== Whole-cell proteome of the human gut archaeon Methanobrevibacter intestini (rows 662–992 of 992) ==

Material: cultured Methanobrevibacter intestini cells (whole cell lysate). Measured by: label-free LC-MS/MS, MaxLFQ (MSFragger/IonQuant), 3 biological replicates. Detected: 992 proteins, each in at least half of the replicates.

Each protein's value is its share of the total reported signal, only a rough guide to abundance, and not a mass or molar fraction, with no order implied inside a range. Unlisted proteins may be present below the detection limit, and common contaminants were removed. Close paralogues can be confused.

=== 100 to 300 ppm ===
Gene or accession	Protein
BK798_00335	Molybdopterin-guanine dinucleotide biosynthesis protein B
BK798_01210	Phosphate-binding protein
BK798_01230	Phosphate-specific transport system accessory protein PhoU
BK798_01695	Uncharacterized protein
BK798_01830	2-methylcitrate dehydratase
BK798_01915	ATP-dependent carboligase
BK798_02155	Phosphohydrolase
BK798_02290	SAF domain-containing protein
BK798_03060	Phosphodiesterase
BK798_03075	Transcriptional regulator
BK798_03900	Metal-binding protein
BK798_04580	Nitrogenase iron protein
BK798_04600	Uncharacterized protein
BK798_04950	Archaeal Lon protease
BK798_05375	MBL fold metallo-hydrolase
BK798_05515	Serralysin
BK798_05530	Isopentenyl phosphate kinase
BK798_05620	LemA family protein
BK798_06145	Chorismate mutase
BK798_06185	tRNA uridine(34) 5-carboxymethylaminomethyl modification radical SAM/GNAT enzyme Elp3
BK798_06920	Adhesin
BK798_07160	SUF system FeS cluster assembly SufBD core domain-containing protein
BK798_07235	Methyl-coenzyme M reductase operon protein C
BK798_07605	Potassium transporter TrkA
BK798_08155	dITP/XTP pyrophosphatase
BK798_08460	Uncharacterized protein
BK798_08670	Glycosyl transferase
BK798_08805	Glycosyl transferase
BN522_01162	YcaO domain-containing protein
cbiC	Precorrin-8X methylmutase
cofG	7,8-didemethyl-8-hydroxy-5-deazariboflavin synthase
fen	Flap endonuclease 1
GUT_GENOME004870_00413	hypothetical protein
GUT_GENOME012531_01281	2-phospho-L-lactate guanylyltransferase
GUT_GENOME033967_01011	Tat-linked quality control protein TatD
GUT_GENOME048310_00423	hypothetical protein
GUT_GENOME048709_01311	hypothetical protein
GUT_GENOME052752_00259	hypothetical protein
GUT_GENOME052922_00010	hypothetical protein
GUT_GENOME052922_00011	CRISPR type III-associated RAMP protein Csm3
GUT_GENOME064905_00027	hypothetical protein
GUT_GENOME091148_01768	hypothetical protein
GUT_GENOME093244_01685	Archaeosine synthase
GUT_GENOME094496_01751	hypothetical protein
GUT_GENOME103408_01879	Ubiquinone/menaquinone biosynthesis C-methyltransferase UbiE
GUT_GENOME104278_01138	hypothetical protein
GUT_GENOME104972_00161	hypothetical protein
GUT_GENOME133303_01567	2-amino-5-formylamino-6-ribosylaminopyrimidin-4(3H)-one 5'-monophosphate deformylase
GUT_GENOME159774_01364	hypothetical protein
GUT_GENOME160708_00942	DNA topoisomerase 1
GUT_GENOME161705_01163	3-methylornithine synthase
GUT_GENOME162009_01118	3-isopropylmalate/3-methylmalate dehydrogenase
GUT_GENOME201195_00583	ATP-dependent zinc metalloprotease FtsH
GUT_GENOME206112_00950	hypothetical protein
GUT_GENOME246722_00155	Carbamoyl-phosphate synthase small chain
GUT_GENOME246722_00365	Bifunctional thiamine biosynthesis protein ThiDN
GUT_GENOME252389_00381	hypothetical protein
GUT_GENOME253399_00938	hypothetical protein
GUT_GENOME254932_00644	hypothetical protein
GUT_GENOME257036_00762	hypothetical protein
GUT_GENOME257522_00407	hypothetical protein
GUT_GENOME266824_00775	hypothetical protein
GUT_GENOME280155_00448	hypothetical protein
lig	DNA ligase
METSMIALI_01239	Glycosyltransferase, group 2 family protein
METSMIALI_01739	TIGR01177 family protein
mfnA	Probable L-tyrosine/L-aspartate decarboxylase
Msm_0033	2-dehydropantoate 2-reductase
Msm_0219	Putative cysteine protease (Transglutaminase-like superfamily)
Msm_0327	UDP-glucose 4-epimerase (NAD dependent)
Msm_0359	Cell wall biosynthesis protein, MurD-like peptide ligase family
Msm_0361	Carbamoyl-phosphate synthase
Msm_0398	uracil phosphoribosyltransferase
Msm_0486	N-ethylammeline chlorohydrolase, metallo-dependent amidohydrolase family
Msm_0509	Uncharacterized protein
Msm_0512	NMD3-related protein (Nonsense mediated mRNA decay)
Msm_0550	Protein disulfide-isomerase, thioredoxin-related
Msm_0553	ATPase, PP-loop superfamily
Msm_0598	SAM-dependent methyltransferase
Msm_0638	Cell wall biosynthesis protein, UDP-glycosyltransferase family
Msm_0686	Acetolactate synthase (TPP-requiring), large subunit, IlvB
Msm_0779	UPF0173 metal-dependent hydrolase Msm_0779
Msm_0851	Predicted transcriptional regulator
Msm_0885	Adhesin-like protein
Msm_0902	Methyl-coenzyme M reductase subunit alpha
Msm_0943	NERD domain-containing protein
Msm_0950	Molybdopterin biosynthesis protein, MoeA
Msm_0994	Predicted nucleotidyltransferase
Msm_1063	Energy-converting hydrogenase B, subunit N, EhbN
Msm_1066	Energy-converting hydrogenase B, subunit K, EhbK
Msm_1173	tRNA(1-methyladenosine) methyltransferase
Msm_1193	Single-stranded-DNA-specific exonuclease RecJ
Msm_1423	Exopolyphosphatase, GppA
Msm_1500	SsDNA exonuclease, RecJ
Msm_1636	ProFAR isomerase-related protein
murT	Lipid II isoglutaminyl synthase (glutamine-hydrolyzing) subunit MurT
mvk	Mevalonate kinase
nadK	NAD kinase
nnrE	Bifunctional NAD(P)H-hydrate repair enzyme
priL	DNA primase large subunit PriL
rnp3	Ribonuclease P protein component 3
rnz	Ribonuclease Z
thiI	Probable tRNA sulfurtransferase
trpA	Tryptophan synthase alpha chain
uvrA	UvrABC system protein A

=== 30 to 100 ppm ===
Gene or accession	Name
atpF	V-type ATP synthase subunit F
BK798_00085	ATP-dependent helicase
BK798_00100	Transcription factor S
BK798_00120	2-(3-amino-3-carboxypropyl)histidine synthase
BK798_00320	Formate dehydrogenase subunit alpha
BK798_00505	Uncharacterized protein
BK798_00730	Dinitrogenase iron-molybdenum cofactor biosynthesis protein
BK798_00800	Peptide transporter
BK798_00850	Prephenate dehydrogenase
BK798_01025	Adhesin-like protein
BK798_01090	DUF4012 domain-containing protein
BK798_01140	Adhesin
BK798_01485	ABC transporter
BK798_01495	Peptidase U32
BK798_01525	4Fe-4S ferredoxin
BK798_01615	Zinc ribbon domain-containing protein
BK798_01620	Uncharacterized protein
BK798_01945	Dimethylmenaquinone methyltransferase
BK798_02115	Indolepyruvate oxidoreductase subunit IorB
BK798_02180	SAM-dependent methyltransferase
BK798_02350	KEOPS complex subunit Cgi121
BK798_02515	NADH-quinone oxidoreductase subunit D domain-containing protein
BK798_02545	Ferredoxin
BK798_02710	Cation transporter
BK798_02870	Flavodoxin
BK798_03290	Rubredoxin
BK798_03455	Uncharacterized protein
BK798_03605	DNA 3'-5' helicase
BK798_04420	CRISPR system single-strand-specific deoxyribonuclease Cas10/Csm1 (subtype III-A)
BK798_04780	Deoxyhypusine synthase
BK798_05255	RNA helicase
BK798_05355	ATP--dephospho-CoA triphosphoribosyl transferase CitG
BK798_05655	DUF106 domain-containing protein
BK798_05875	Uncharacterized protein
BK798_05970	Uncharacterized protein
BK798_06035	Methanogenesis marker protein 6
BK798_06075	Molybdenum cofactor biosynthesis protein
BK798_06525	Probable porphobilinogen deaminase
BK798_06540	Adhesin
BK798_06595	P-type Ca(2+) transporter
BK798_06600	Precorrin-6x reductase
BK798_06880	AraC family transcriptional regulator
BK798_07040	Uncharacterized protein
BK798_07250	Methanogenesis marker radical SAM protein
BK798_07355	DNA polymerase
BK798_07415	Inosine-5-monophosphate dehydrogenase
BK798_07655	Uncharacterized protein
BK798_07820	Proteasome assembly chaperone family protein
BK798_07845	DNA replication factor GINS
BK798_07935	Copper-translocating P-type ATPase
BK798_07975	Uncharacterized protein
BK798_08095	ATPase
BK798_08100	Sugar phosphate isomerase
BK798_08120	Bacterial Ig-like domain-containing protein
BK798_08740	Glycosyl transferase
BK798_08765	Glycosyl transferase
BK798_08790	Glycosyl transferase family 2
BN522_00289	Putative cytidyltransferase-related domain protein
BN522_01025	Glycerol-3-phosphate dehydrogenase (NAD(P)(+))
BN522_01146	Homoserine O-acetyltransferase
BN522_01460	Probable bifunctional tRNA threonylcarbamoyladenosine biosynthesis protein
cbiD	Cobalt-precorrin-5B C(1)-methyltransferase
cca	CCA-adding enzyme
cofD	2-phospho-L-lactate transferase
fdhD	Protein FdhD
GUT_GENOME003140_00067	hypothetical protein
GUT_GENOME010455_00919	Dolichyl-phosphooligosaccharide-protein glycotransferase
GUT_GENOME018608_00255	Polyferredoxin protein MvhB
GUT_GENOME020752_00599	Acylphosphatase
GUT_GENOME026035_00688	tRNA-5-methyluridine(54) 2-sulfurtransferase
GUT_GENOME041778_00084	hypothetical protein
GUT_GENOME041810_00385	hypothetical protein
GUT_GENOME046615_01533	Coenzyme PQQ synthesis protein E
GUT_GENOME048397_01101	hypothetical protein
GUT_GENOME052135_01048	Adenine deaminase
GUT_GENOME053189_00134	hypothetical protein
GUT_GENOME057306_00487	hypothetical protein
GUT_GENOME062449_00932	hypothetical protein
GUT_GENOME062449_01160	Methionine aminopeptidase
GUT_GENOME078972_00478	hypothetical protein
GUT_GENOME090920_00815	hypothetical protein
GUT_GENOME091638_01013	Peptidyl-tRNA hydrolase
GUT_GENOME092159_01167	hypothetical protein
GUT_GENOME092846_00783	hypothetical protein
GUT_GENOME094686_01652	hypothetical protein
GUT_GENOME095081_00279	Riboflavin kinase
GUT_GENOME103637_01123	tRNA pseudouridine synthase A
GUT_GENOME103665_00784	Sulfhydrogenase 1 subunit gamma
GUT_GENOME104324_01183	tRNA 5-methylaminomethyl-2-thiouridine biosynthesis bifunctional protein MnmC
GUT_GENOME129791_00449	FeMo cofactor biosynthesis protein NifB
GUT_GENOME134626_01310	Undecaprenyl-phosphate 4-deoxy-4-formamido-L-arabinose transferase
GUT_GENOME135222_00624	Sulfopyruvate decarboxylase
GUT_GENOME135474_01174	hypothetical protein
GUT_GENOME139007_01015	hypothetical protein
GUT_GENOME143257_00244	hypothetical protein
GUT_GENOME143265_01229	ATP-dependent RNA helicase DbpA
GUT_GENOME148248_01072	hypothetical protein
GUT_GENOME152649_01564	hypothetical protein
GUT_GENOME160251_00946	hypothetical protein
GUT_GENOME160444_00128	Threonylcarbamoyl-AMP synthase
GUT_GENOME161057_01058	hypothetical protein
GUT_GENOME161057_01172	Pantoate kinase
GUT_GENOME161291_00183	tRNA-2-methylthio-N(6)-dimethylallyladenosine synthase
GUT_GENOME161705_01277	UDP-glucose 6-dehydrogenase AglM
GUT_GENOME162514_00320	hypothetical protein
GUT_GENOME162573_00657	Coenzyme F(430) synthetase
GUT_GENOME163007_01070	hypothetical protein
GUT_GENOME163102_01166	hypothetical protein
GUT_GENOME164077_00432	hypothetical protein
GUT_GENOME164077_00732	CoB--CoM heterodisulfide reductase iron-sulfur subunit D
GUT_GENOME164099_00749	hypothetical protein
GUT_GENOME164142_00780	3-deoxy-manno-octulosonate cytidylyltransferase
GUT_GENOME174711_00440	hypothetical protein
GUT_GENOME185225_01531	hypothetical protein
GUT_GENOME190363_01193	DNA primase
GUT_GENOME191771_01347	hypothetical protein
GUT_GENOME193632_01211	Ribosomal RNA large subunit methyltransferase E
GUT_GENOME196523_00701	hypothetical protein
GUT_GENOME196730_00380	DNA primase small subunit PriS
GUT_GENOME196888_00765	Shikimate kinase
GUT_GENOME197537_00151	Polyribonucleotide nucleotidyltransferase
GUT_GENOME203551_00417	Trehalose/maltose import ATP-binding protein MalK
GUT_GENOME206907_00603	N5-carboxyaminoimidazole ribonucleotide mutase
GUT_GENOME206907_00910	hypothetical protein
GUT_GENOME218725_00191	hypothetical protein
GUT_GENOME218725_00479	DNA polymerase II large subunit
GUT_GENOME236870_00617	hypothetical protein
GUT_GENOME243940_00546	ORC1-type DNA replication protein 1
GUT_GENOME246722_00425	hypothetical protein
GUT_GENOME252389_00383	hypothetical protein
GUT_GENOME266012_00117	hypothetical protein
GUT_GENOME270563_00371	hypothetical protein
GUT_GENOME283326_00882	hypothetical protein
GUT_GENOME283326_00885	hypothetical protein
GUT_GENOME283998_00437	Prefoldin subunit alpha
hacB	Methanogen homoaconitase small subunit
hel308	ATP-dependent DNA helicase Hel308
hemA	Glutamyl-tRNA reductase
METSMIALI_00436	DUF3194 domain-containing protein
METSMIALI_00460	UDP-glucose 6-dehydrogenase
METSMIALI_00794	DUF447 family protein
METSMIALI_00860	Putative nickel insertion protein
METSMIALI_01176	CobQ/CobB/MinD/ParA nucleotide binding domain protein
METSMIALI_01269	ABC transporter, ATP-binding protein
METSMIF1_02177	Tetratricopeptide repeat protein
METSMIF1_03034	L(+)-tartrate dehydratase
METSMIF1_03680	ATPase domain-containing protein
Msm_0123	Uncharacterized protein conserved in archaea
Msm_0126	16S rRNA aminocarboxypropyltransferase
Msm_0148	Predicted oxidoreductase, aldo/keto reductase family
Msm_0170	CRISPR-associated endoribonuclease
Msm_0199	VapC9 PIN-like domain-containing protein
Msm_0303	Peptide/nickel ABC transporter, ATP-binding component, DppD
Msm_0347	Putative pyridoxal phosphate-dependent enzyme
Msm_0365	Uncharacterized protein
Msm_0367	UPF0305 protein Msm_0367
Msm_0374	Long-chain fatty-acid-CoA ligase (AMP-forming), CaiC
Msm_0472	Xaa-Pro aminopeptidase
Msm_0515	Methanol:cobalamin methyltransferase. MtaB
Msm_0518	Methylcobalamin:coenzyme M methyltransferase, MtaA
Msm_0544	Predicted Fe-S oxidoreductase
Msm_0683	Sporulation protein YtfJ
Msm_0876	Arginase/agmatinase/formimionoglutamate hydrolase, SpeB
Msm_0929	L(+)-tartrate dehydratase
Msm_0972	tRNA-dihydrouridine synthase
Msm_0996	Adhesin-like protein
Msm_1026	Hemolysin-related protein, transporter-associated family, TlyC
Msm_1053	IMP dehydrogenase related protein
Msm_1147	Uncharacterized protein
Msm_1154	Metal-dependent amidohydrolase
Msm_1188	Adhesin-like protein
Msm_1190	Cell wall biosynthesis protein, UDP-N-acetylmuramate-alanine ligase family
Msm_1235	Predicted flavoprotein
Msm_1267	Cobalamin biosynthesis protein G, CbiG
Msm_1312	Glycosyltransferase, GT2 family
Msm_1313	Predicted glycosyltransferase (Glycogen phosphorylase), GT1 family
Msm_1365	DNA-(apurinic or apyrimidinic site) lyase
Msm_1405	Formate dehydrogenase, beta subunit, FdhB
Msm_1438	MEMO1 family protein Msm_1438
Msm_1448	SAM-dependent methyltransferase
Msm_1496	DUF83 domain-containing protein
Msm_1537	Predicted acylneuraminate cytidylyltransferase, NeuS
Msm_1539	Sialic acid synthase, NeuB
Msm_1694	Predicted helicase
Msm_1735	Adhesin-like protein
nucS	Endonuclease NucS
pdxT	Pyridoxal 5'-phosphate synthase subunit PdxT
pelA	Protein pelota homolog
ppk	Polyphosphate kinase
pyrC	Dihydroorotase
queE	7-carboxy-7-deazaguanine synthase
rpo6	DNA-directed RNA polymerase subunit Rpo6
rsmA	Probable ribosomal RNA small subunit methyltransferase A
surE	5'-nucleotidase SurE
taw1	S-adenosyl-L-methionine-dependent tRNA 4-demethylwyosine synthase
trm1	tRNA (guanine(26)-N(2))-dimethyltransferase
trpC	Indole-3-glycerol phosphate synthase
ubiX	Flavin prenyltransferase UbiX
uvrB	UvrABC system protein B

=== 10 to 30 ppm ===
Id	Protein name
BK798_01095	Ferrous iron transport protein B
BK798_01610	Carbon-nitrogen hydrolase
BK798_02100	RNA methyltransferase
BK798_02315	DUF304 domain-containing protein
BK798_02520	Ferredoxin
BK798_03190	DNA-binding protein
BK798_03680	DNase
BK798_06300	Ferredoxin
BK798_08785	Glycosyl transferase
GUT_GENOME002944_00001	hypothetical protein
GUT_GENOME052133_00516	hypothetical protein
GUT_GENOME068037_00311	hypothetical protein
GUT_GENOME117833_01335	hypothetical protein
GUT_GENOME135818_00643	CRISPR-associated endonuclease Cas1
GUT_GENOME148248_00880	5-methyltetrahydropteroyltriglutamate--homocysteine methyltransferase
GUT_GENOME152478_00526	hypothetical protein
GUT_GENOME160371_00855	Precorrin-2 dehydrogenase
GUT_GENOME161287_00669	hypothetical protein
GUT_GENOME188589_01488	hypothetical protein
GUT_GENOME218743_00336	Thymidine kinase
GUT_GENOME253592_00711	hypothetical protein
GUT_GENOME255514_01364	UDP-N-acetylglucosamine--dolichyl-phosphate N-acetylglucosaminyltransferase
METSMIALI_00262	DEAD/DEAH box helicase
METSMIF1_03527	Putative asparagine synthetase [glutamine-hydrolyzing]
mptE	6-hydroxymethyl-7,8-dihydropterin pyrophosphokinase
Msm_1294	Glucosyl-3-phosphoglycerate synthase
uvrC	UvrABC system protein C